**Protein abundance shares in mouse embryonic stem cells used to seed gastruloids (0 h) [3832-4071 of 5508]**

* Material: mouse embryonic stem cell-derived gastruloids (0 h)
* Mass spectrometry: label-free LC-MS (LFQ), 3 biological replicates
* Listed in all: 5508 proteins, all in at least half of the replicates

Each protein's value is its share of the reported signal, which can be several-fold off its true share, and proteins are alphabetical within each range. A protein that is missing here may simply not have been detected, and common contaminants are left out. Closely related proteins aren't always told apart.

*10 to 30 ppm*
Abcc1 (Multidrug resistance-associated protein 1); Actr5 (Actin-related protein 5); Adat2 (tRNA-specific adenosine deaminase 2); Adnp2 (Activity-dependent neuroprotector homeobox protein 2); Aif1l (Allograft inflammatory factor 1-like); Ak3 (GTP:AMP phosphotransferase AK3, mitochondrial); Akr1b8 (Aldose reductase-related protein 2); Aldh1b1 (Aldehyde dehydrogenase X, mitochondrial); Ap1s1 (AP-1 complex subunit sigma-1A); Ap1s2 (AP-1 complex subunit sigma-2); Ap3s1 (AP-3 complex subunit sigma-1); Apoo (MICOS complex subunit Mic26); Arfgef1 (Brefeldin A-inhibited guanine nucleotide-exchange protein 1); Arnt (Aryl hydrocarbon receptor nuclear translocator); Arvcf (Splicing regulator ARVCF); Atp6ap1 (V-type proton ATPase subunit S1).
Aven (Cell death regulator Aven); Bard1 (BRCA1-associated RING domain protein 1); Bud23 (18S rRNA (guanine-N(7))-methyltransferase); Cadm1 (Cell adhesion molecule 1); Cdc26 (Anaphase-promoting complex subunit CDC26); Cdca3 (Cell division cycle-associated protein 3); Cdca7 (Cell division cycle-associated protein 7); Cdk17 (Cyclin-dependent kinase 17); Cep170 (Centrosomal protein of 170 kDa); Cers2 (Ceramide synthase 2); Chchd1 (Small ribosomal subunit protein mS37); Chmp2b (Charged multivesicular body protein 2b); Cks2 (Cyclin-dependent kinases regulatory subunit 2); Coa5 (Cytochrome c oxidase assembly factor 5); Commd9 (COMM domain-containing protein 9); Coq3 (Ubiquinone biosynthesis O-methyltransferase, mitochondrial).
Coq9 (Ubiquinone biosynthesis protein COQ9, mitochondrial); Cox17 (Cytochrome c oxidase copper chaperone); Crebbp (Histone lysine acetyltransferase CREBBP); Ctnnal1 (Alpha-catulin); Ctsl (Procathepsin L); Cyria (CYFIP-related Rac1 interactor A); Dcaf4 (DDB1- and CUL4-associated factor 4); Ddrgk1 (DDRGK domain-containing protein 1); Ddx11 (ATP-dependent DNA helicase DDX11); Ddx55 (ATP-dependent RNA helicase DDX55); Decr2 (Peroxisomal 2,4-dienoyl-CoA reductase [(3E)-enoyl-CoA-producing]); Degs1 (Sphingolipid delta(4)-desaturase DES1); Dgcr8 (Microprocessor complex subunit DGCR8); Dhx35 (Probable ATP-dependent RNA helicase DHX35); Dph1 (2-(3-amino-3-carboxypropyl)histidine synthase subunit 1); Dppa2 (Developmental pluripotency-associated protein 2).
Drosha (Ribonuclease 3); DSCC1 (Sister chromatid cohesion protein DCC1); Ecsit (Evolutionarily conserved signaling intermediate in Toll pathway, mitochondrial); Ect2 (Protein ECT2); Elovl5 (Very long chain fatty acid elongase 5); Elp6 (Elongator complex protein 6); Emc3 (ER membrane protein complex subunit 3); Emc7 (Endoplasmic reticulum membrane protein complex subunit 7); Ergic2 (Endoplasmic reticulum-Golgi intermediate compartment protein 2); Fam83d (Protein FAM83D); Fam98c (Family with sequence similarity 98, member C); Fcho2 (F-BAR domain only protein 2); Fcsk (L-fucose kinase); Fignl1 (Fidgetin-like protein 1); Fiz1 (Flt3-interacting zinc finger protein 1); Flcn (Folliculin).
Fndc3a (Fibronectin type-III domain-containing protein 3A); Foxk2 (Forkhead box protein K2); Frmd8 (FERM domain-containing protein 8); FRRS1 (Ferric-chelate reductase 1); Gadd45gip1 (Large ribosomal subunit protein mL64); Galm (Galactose mutarotase); Galt (Galactose-1-phosphate uridylyltransferase); Gbp7 (Guanylate-binding protein 7); Ggct (Gamma-glutamylcyclotransferase); Glmn (Glomulin); Gon4l (GON-4-like protein); Gpaa1 (GPI-anchor transamidase component GPAA1); Herc1 (HECT-type E3 ubiquitin transferase); Hic2 (Hypermethylated in cancer 2 protein); Hip1r (Huntingtin-interacting protein 1-related protein); Hltf (Helicase-like transcription factor).
Hmga2 (High mobility group protein HMGI-C); Hmgn2 (Non-histone chromosomal protein HMG-17); Hook3 (Protein Hook homolog 3); Hsd17b14 (L-fucose dehydrogenase); Hspa4l (Heat shock 70 kDa protein 4L); Htt (Huntingtin); Ice1 (Little elongation complex subunit 1); Ier3ip1 (Immediate early response 3-interacting protein 1); Ints14 (Integrator complex subunit 14); Irf2bp1 (Interferon regulatory factor 2-binding protein 1); Itga5 (Integrin alpha-5); Kat8 (Histone acetyltransferase KAT8); Katna1 (Katanin p60 ATPase-containing subunit A1); Kdm2b (Lysine-specific demethylase 2B); Kdm4a (Lysine-specific demethylase 4A); Kdsr (3-ketodihydrosphingosine reductase).
Kif18b (Kinesin-like protein KIF18B); Kif21a (Kinesin-like protein KIF21A); Kif5c (Kinesin heavy chain isoform 5C); L3mbtl2 (Lethal(3)malignant brain tumor-like protein 2); Lad1 (Ladinin-1); Maob (Amine oxidase [flavin-containing] B); Map2 (Microtubule-associated protein 2); Map3k20 (Mitogen-activated protein kinase kinase kinase 20); Map3k3 (Mitogen-activated protein kinase kinase kinase 3); Map6 (Microtubule-associated protein 6); Mapkapk2 (MAP kinase-activated protein kinase 2); Mbtd1 (MBT domain-containing protein 1); Mcat (Malonyl-CoA-acyl carrier protein transacylase, mitochondrial); Med12 (Mediator of RNA polymerase II transcription subunit 12); Med22 (Mediator of RNA polymerase II transcription subunit 22); Med29 (Mediator of RNA polymerase II transcription subunit 29).
Men1 (Menin); Mest (Mesoderm-specific transcript protein); Mlf2 (Myeloid leukemia factor 2); Mmtag2 (Multiple myeloma tumor-associated protein 2 homolog); Mrps11 (Small ribosomal subunit protein uS11m); Mrps18a (Large ribosomal subunit protein mL66); Msi1 (RNA-binding protein Musashi homolog 1); Mtpap (Poly(A) RNA polymerase, mitochondrial); Mvk (Mevalonate kinase); Naa11 (N-alpha-acetyltransferase 11); Nacad (NAC-alpha domain-containing protein 1); Nanp (N-acylneuraminate-9-phosphatase); Ndrg2 (Protein NDRG2); Ndufaf2 (NADH dehydrogenase [ubiquinone] 1 alpha subcomplex assembly factor 2); Ndufb6 (NADH dehydrogenase [ubiquinone] 1 beta subcomplex subunit 6); Ndufv3 (NADH:ubiquinone oxidoreductase core subunit V3).
Nfrkb (Nuclear factor related to kappa-B-binding protein); Nfx1 (Transcriptional repressor NF-X1); Nfya (Nuclear transcription factor Y subunit alpha); Nhlrc2 (NHL repeat-containing protein 2); Nhsl3 (NHS-like protein 3); Nipsnap3b (Protein NipSnap homolog 3B); Nmnat1 (Nicotinamide/nicotinic acid mononucleotide adenylyltransferase 1); Npc1 (NPC intracellular cholesterol transporter 1); Nradd (Death domain-containing membrane protein NRADD); Nrde2 (Nuclear exosome regulator NRDE2); Nsmce2 (E3 SUMO-protein ligase NSE2); Nt5c3a (Cytosolic 5'-nucleotidase 3A); Nudt14 (Uridine diphosphate glucose pyrophosphatase NUDT14); Nufip1 (FMR1-interacting protein NUFIP1); Numb (Protein numb homolog); Oas1a (2'-5'-oligoadenylate synthase 1A).
Orc6 (Origin recognition complex subunit 6); Palld (Palladin); Pard6b (Partitioning defective 6 homolog beta); Pask (PAS domain-containing serine/threonine-protein kinase); Pdpk1 (3-phosphoinositide-dependent protein kinase 1); Pdxp (Chronophin); Pex3 (Peroxisomal biogenesis factor 3); Phaf1 (Phagosome assembly factor 1); Phf14 (PHD finger protein 14); Pigt (GPI-anchor transamidase component PIGT); Plod1 (Procollagen-lysine,2-oxoglutarate 5-dioxygenase 1); Plp2 (Proteolipid protein 2); Pofut1 (GDP-fucose protein O-fucosyltransferase 1); Polr2d (DNA-directed RNA polymerase II subunit RPB4); Pop4 (Ribonuclease P protein subunit p29); Ppfibp1 (Liprin-beta-1).
Ppp1r11 (E3 ubiquitin-protein ligase PPP1R11); Praf2 (PRA1 family protein 2); Prmt9 (Protein arginine N-methyltransferase 9); Ptrhd1 (Putative peptidyl-tRNA hydrolase PTRHD1); Pura (Transcriptional activator protein Pur-alpha); Pwwp3a (PWWP domain-containing DNA repair factor 3A); Q3TQI7 (Splicing factor C9orf78 homolog); Rabif (Guanine nucleotide exchange factor MSS4); Ralgps2 (Ras-specific guanine nucleotide-releasing factor RalGPS2); Ramac (RNA guanine-N7 methyltransferase activating subunit); Rbck1 (RanBP-type and C3HC4-type zinc finger-containing protein 1); Rbm33 (RNA-binding protein 33); Rbm47 (RNA-binding protein 47); Rbmx2 (RNA-binding motif protein, X-linked 2); Rock1 (Rho-associated protein kinase 1); Rwdd1 (RWD domain-containing protein 1).
Sdf2 (Stromal cell-derived factor 2); Sdhaf2 (Succinate dehydrogenase assembly factor 2, mitochondrial); Secisbp2 (Selenocysteine insertion sequence-binding protein 2); Sel1l (Protein sel-1 homolog 1); Selenoi (Ethanolaminephosphotransferase 1); Septin8 (Septin-8); Serpinb9b (R86); Setd2 (Histone-lysine N-methyltransferase SETD2); Setd7 (Histone-lysine N-methyltransferase SETD7); Sh3bp1 (SH3 domain-binding protein 1); Sh3glb2 (Endophilin-B2); Sh3pxd2b (SH3 and PX domain-containing protein 2B); Shc1 (SHC-transforming protein 1); Skp2 (S-phase kinase-associated protein 2); Slc1a5 (Neutral amino acid transporter B(0)); Slc25a10 (Mitochondrial dicarboxylate carrier).
Slc25a22 (Mitochondrial glutamate carrier 1); Slc38a2 (Sodium-coupled neutral amino acid symporter 2); Slc6a6 (Sodium- and chloride-dependent taurine transporter); Slu7 (Pre-mRNA-splicing factor SLU7); Smg9 (Nonsense-mediated mRNA decay factor SMG9); Snx18 (Sorting nexin-18); Snx30 (Sorting nexin-30); Stk10 (Serine/threonine-protein kinase 10); Stx5 (Syntaxin-5); Sun2 (SUN domain-containing protein 2); Syne2 (Nesprin-2); Sypl1 (Synaptophysin-like protein 1); Tacc2 (Transforming acidic coiled-coil-containing protein 2); Taf10 (Transcription initiation factor TFIID subunit 10); Taf2 (Transcription initiation factor TFIID subunit 2); Taf4 (TATA-box binding protein associated factor 4).
Taf5l (TAF5-like RNA polymerase II p300/CBP-associated factor-associated factor 65 kDa subunit 5L); Tatdn1 (Deoxyribonuclease TATDN1); Tax1bp1 (Tax1-binding protein 1 homolog); Tbl1xr1 (F-box-like/WD repeat-containing protein TBL1XR1); Tcf20 (Transcription factor 20); Ten1 (CST complex subunit TEN1); Timm8b (Mitochondrial import inner membrane translocase subunit Tim8 B); Tmed1 (Transmembrane emp24 domain-containing protein 1); Tmem201 (Transmembrane protein 201); Tmem70 (Transmembrane protein 70, mitochondrial); Tmem87a (Transmembrane protein 87A); Tollip (Toll-interacting protein); Tox4 (TOX high mobility group box family member 4); Tpd52l1 (Tumor protein D53); Tpp1 (Tripeptidyl-peptidase 1); Trim6 (Tripartite motif-containing protein 6).
Triml2 (TU4 isoform A); Tsc22d1 (TSC22 domain family protein 1); Ttc39b (Tetratricopeptide repeat protein 39B); Vcpip1 (Deubiquitinating protein VCPIP1); Vps41 (Vacuolar protein sorting-associated protein 41 homolog); Wbp4 (WW domain-binding protein 4); Wipf2 (WAS/WASL-interacting protein family member 2); Xpnpep3 (Xaa-Pro aminopeptidase 3); Yeats4 (YEATS domain-containing protein 4); Yipf5 (Protein YIPF5); Zfc3h1 (Zinc finger, C3H1-type containing); Zfp809 (Zinc finger protein 809); Zmiz2 (Zinc finger MIZ domain-containing protein 2); Znf24 (Zinc finger protein 24); Znf428 (Zinc finger protein 428); Znf771 (Zinc finger protein 771).